betA – Oxygen-dependent choline dehydrogenase in Escherichia coli

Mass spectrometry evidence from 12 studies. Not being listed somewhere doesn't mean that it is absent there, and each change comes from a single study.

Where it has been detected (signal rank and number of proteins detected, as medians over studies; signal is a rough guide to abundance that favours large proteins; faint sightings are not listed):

* cultured cells [no. 980 of 1900 (8 studies, middle half 920 to 1100)]
* cultured cells (Escherichia coli with Escherichia virus T7) [no. 1600 of 2700 (1 study)]

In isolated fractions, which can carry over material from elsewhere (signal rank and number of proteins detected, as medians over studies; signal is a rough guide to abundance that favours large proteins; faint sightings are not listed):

* cultured cells, insoluble fraction [no. 440 of 2100 (1 study)]

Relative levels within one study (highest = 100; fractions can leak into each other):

* fractions of cultured cells: membrane vesicles, gradient fraction 3 100, membrane vesicles, gradient fraction 4 89, membrane vesicles, gradient fraction 2 82, membrane vesicles, gradient fraction 5 56, down to membrane vesicles, gradient fraction 8 28

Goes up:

* Escherichia coli K-12 MG1655 cells grown in MOPS glucose minimal medium | aerobic vs anaerobic growth, wild type | quantified only in WT aerobic (n=3)
* Escherichia coli K-12 MG1655 cultures | lon E240K suppressor vs rnpA49 parent, both at 40 C | 2.4x (n=2)
* Escherichia coli K-12 MG1655 cultures | 5x rnpA49 amplification vs rnpA49 parent, both at 40 C | 1.5x (n=2)
* Escherichia coli ATCC 25922 cells grown in LB to early stationary phase | corramycin (0.125x MIC) vs DMSO | 1.7x (n=4)

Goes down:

* Escherichia coli K-12 MG1655 cultures | 5x rnpA49 amplification vs rnpA49 parent, both at 30 C | 1.3x (n=2)